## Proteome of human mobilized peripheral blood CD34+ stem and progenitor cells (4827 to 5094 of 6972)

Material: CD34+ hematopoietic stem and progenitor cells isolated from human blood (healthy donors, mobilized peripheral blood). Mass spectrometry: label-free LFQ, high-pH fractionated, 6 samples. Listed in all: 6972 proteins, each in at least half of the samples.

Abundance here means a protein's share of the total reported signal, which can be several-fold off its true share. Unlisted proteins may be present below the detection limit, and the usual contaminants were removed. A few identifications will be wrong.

Rank	Gene	Share (ppm)	Found in
4827	SPTA1	12	5/6
4828	PYROXD2	12	6/6
4829	RBM23	12	6/6
4830	CHAF1A	12	6/6
4831	KANSL1	12	6/6
4832	CLU	12	6/6
4833	ZCCHC17	12	6/6
4834	GZMH	12	6/6
4835	SCOC	12	6/6
4836	ABL2	12	6/6
4837	MRPL34	12	6/6
4838	SLC30A9	12	6/6
4839	GPATCH4	12	6/6
4840	CGAS	12	6/6
4841	TREX1	12	6/6
4842	ARL1	12	6/6
4843	KIFBP	12	6/6
4844	JUP	12	6/6
4845	TTC28	12	6/6
4846	TARBP2	12	6/6
4847	ALPK1	12	5/6
4848	CNST	12	6/6
4849	RANBP10	12	6/6
4850	HAUS1	12	6/6
4851	DHRS11	12	6/6
4852	PRMT3	12	6/6
4853	SPRYD4	12	6/6
4854	LRMDA	12	6/6
4855	IFT81	12	6/6
4856	PEX14	12	6/6
4857	RIOK2	12	6/6
4858	ATP12A	12	4/6
4859	NAAA	12	6/6
4860	HLA-E	12	6/6
4861	CARD11	12	6/6
4862	MBLAC2	12	6/6
4863	ACAD10	12	6/6
4864	MVK	12	6/6
4865	SLC25A4	12	6/6
4866	UBE2G1	12	5/6
4867	HIRA	12	6/6
4868	RHOC	12	6/6
4869	AGPAT3	12	6/6
4870	TSPAN14	12	6/6
4871	GMEB1	12	6/6
4872	CRELD2	12	6/6
4873	LIN9	12	6/6
4874	PDK2	12	6/6
4875	BLOC1S1	12	6/6
4876	MYO1D	12	6/6
4877	PRKAR1B	12	6/6
4878	JAGN1	12	5/6
4879	TASOR2	12	6/6
4880	COA3	12	5/6
4881	CCM2	12	6/6
4882	VRK2	12	6/6
4883	CCNH	12	6/6
4884	DERPC	11	6/6
4885	FNDC3B	11	4/6
4886	CD180	11	5/6
4887	BCAP29	11	6/6
4888	CCP110	11	6/6
4889	MEAK7	11	6/6
4890	CFAP20	11	6/6
4891	LTN1	11	6/6
4892	ITFG2	11	6/6
4893	LCLAT1	11	6/6
4894	BLTP3A	11	6/6
4895	TANC1	11	6/6
4896	SMG9	11	6/6
4897	ZZZ3	11	6/6
4898	EPC2	11	6/6
4899	GRAMD4	11	6/6
4900	SMAP1	11	6/6
4901	NCAPH2	11	6/6
4902	UBAP1	11	6/6
4903	ZNF106	11	6/6
4904	OBI1	11	6/6
4905	SNX18	11	6/6
4906	PARP2	11	6/6
4907	AP1S2	11	6/6
4908	QPRT	11	6/6
4909	GATB	11	6/6
4910	VSIR	11	6/6
4911	RSL24D1	11	6/6
4912	MSRA	11	6/6
4913	GUF1	11	6/6
4914	FBXL20	11	6/6
4915	HDAC4	11	6/6
4916	TSEN54	11	6/6
4917	UBE2E1	11	6/6
4918	RASSF5	11	6/6
4919	ZFYVE26	11	6/6
4920	KATNA1	11	6/6
4921	GCSH	11	6/6
4922	TAF5	11	6/6
4923	ZSCAN2	11	6/6
4924	SGTB	11	6/6
4925	OGFOD1	11	6/6
4926	DAPK3	11	6/6
4927	ADAM17	11	6/6
4928	AP5Z1	11	6/6
4929	CDKAL1	11	6/6
4930	TAMM41	11	6/6
4931	RAB5IF	11	6/6
4932	HDGFL3	11	6/6
4933	TNFAIP2	11	6/6
4934	LIMK2	11	6/6
4935	NDUFAF7	11	6/6
4936	FCF1	11	6/6
4937	XIAP	11	6/6
4938	NGDN	11	6/6
4939	GTPBP3	11	6/6
4940	FGR	11	6/6
4941	RAD17	11	6/6
4942	ENGASE	11	6/6
4943	TOR1AIP2	11	6/6
4944	SYNJ2	11	6/6
4945	ADI1	11	6/6
4946	KIF3B	11	6/6
4947	ZSCAN26	11	6/6
4948	MPDU1	11	5/6
4949	L3HYPDH	11	6/6
4950	KIT	11	6/6
4951	DSCC1	11	6/6
4952	TEX2	11	6/6
4953	TWF1	11	6/6
4954	SPR	11	6/6
4955	ARL2BP	11	6/6
4956	IQSEC1	11	6/6
4957	HEATR3	11	6/6
4958	RWDD1	11	6/6
4959	KATNB1	11	6/6
4960	MON1B	11	6/6
4961	MAPK9	11	6/6
4962	GOLPH3L	11	6/6
4963	CIP2A	11	6/6
4964	BRD9	11	6/6
4965	GIPC3	11	6/6
4966	MEF2C	11	6/6
4967	HSCB	11	6/6
4968	PDE4DIP	11	6/6
4969	IFT27	11	6/6
4970	PPP4R3B	11	6/6
4971	SLC44A1	11	6/6
4972	NOL12	11	6/6
4973	NDUFA1	11	6/6
4974	TMEM205	11	6/6
4975	SCO2	11	6/6
4976	TAPBPL	11	6/6
4977	PARS2	11	6/6
4978	SERPINA1	11	6/6
4979	ATPAF1	11	6/6
4980	ZKSCAN4	11	6/6
4981	KXD1	11	6/6
4982	PIP4P1	11	6/6
4983	MRPL18	11	6/6
4984	NUDT8	11	6/6
4985	HMGXB4	11	6/6
4986	TRIM34	11	6/6
4987	PDCL3	11	6/6
4988	STX18	11	6/6
4989	ERCC4	11	6/6
4990	COMMD7	11	6/6
4991	THUMPD2	11	6/6
4992	CEBPA	11	5/6
4993	RNPC3	11	6/6
4994	YPEL5	11	6/6
4995	TSEN2	11	6/6
4996	TFE3	11	6/6
4997	ZBTB16	11	6/6
4998	MYL6B	11	6/6
4999	PDPK1	11	5/6
5000	SPTY2D1	11	6/6
5001	TBC1D4	11	6/6
5002	ITPRIP	11	6/6
5003	ZNRF2	11	6/6
5004	IFT140	11	6/6
5005	RNF7	11	6/6
5006	RPP25	11	6/6
5007	TXNIP	11	6/6
5008	SIN3B	11	6/6
5009	TUBGCP4	11	6/6
5010	ANKRD54	11	6/6
5011	FOS	10	6/6
5012	PKN2	10	6/6
5013	GNG10	10	6/6
5014	TNIK	10	6/6
5015	ABCD1	10	6/6
5016	SYNJ1	10	6/6
5017	IRF2	10	6/6
5018	TRIP10	10	6/6
5019	HP/HPR	10	6/6
5020	KMT2C	10	6/6
5021	GPAT3	10	6/6
5022	COL4A5	10	3/6
5023	ATP8B4	10	6/6
5024	NRBF2	10	6/6
5025	ERICH1	10	6/6
5026	BLTP2	10	6/6
5027	ATP8A1	10	6/6
5028	SIRT1	10	6/6
5029	ENDOG	10	6/6
5030	NAA30	10	6/6
5031	RAB9A	10	6/6
5032	KDM1B	10	6/6
5033	TIMM21	10	6/6
5034	ATG16L1	10	6/6
5035	ZNF84	10	6/6
5036	TRNAU1AP	10	6/6
5037	ZC4H2	10	6/6
5038	RCCD1	10	6/6
5039	CDC42BPG	10	6/6
5040	LTV1	10	6/6
5041	NRM	10	6/6
5042	PLCG1	10	6/6
5043	LARP4	10	6/6
5044	FLCN	10	6/6
5045	RBMX2	10	6/6
5046	SFXN4	10	6/6
5047	ZFP82	10	6/6
5048	PDCL	10	6/6
5049	FDFT1	10	6/6
5050	PTPMT1	10	6/6
5051	KMT5C	10	6/6
5052	DTD1	10	6/6
5053	DDHD2	10	6/6
5054	DAGLB	10	6/6
5055	ATG5	10	6/6
5056	UQCR10	10	6/6
5057	CHCHD1	10	6/6
5058	SUPT20H	10	6/6
5059	CD55	10	6/6
5060	PRAG1	10	6/6
5061	IBTK	10	4/6
5062	KDM4A	10	6/6
5063	EFR3A	10	6/6
5064	MVB12A	10	6/6
5065	KTI12	10	6/6
5066	HACL1	10	6/6
5067	ADGRG1	10	6/6
5068	GOLIM4	10	6/6
5069	AUH	10	6/6
5070	SIRT6	10	6/6
5071	YES1	10	6/6
5072	GFI1	10	6/6
5073	RABGGTB	10	6/6
5074	EPHX1	10	6/6
5075	NUDT16L1	10	6/6
5076	ZNF414	10	6/6
5077	HINT3	10	6/6
5078	TFDP1	10	6/6
5079	FRY	10	5/6
5080	PHACTR2	10	6/6
5081	SPRYD3	10	6/6
5082	LILRB2	10	6/6
5083	MAFG	10	6/6
5084	HAUS3	10	6/6
5085	HOMER3	10	6/6
5086	NSMCE4A	10	6/6
5087	PEX6	10	6/6
5088	PCGF6	10	6/6
5089	RAB22A	10	6/6
5090	STK11IP	10	6/6
5091	YRDC	10	6/6
5092	PRDM2	10	6/6
5093	SEC61G	10	6/6
5094	RETN	10	6/6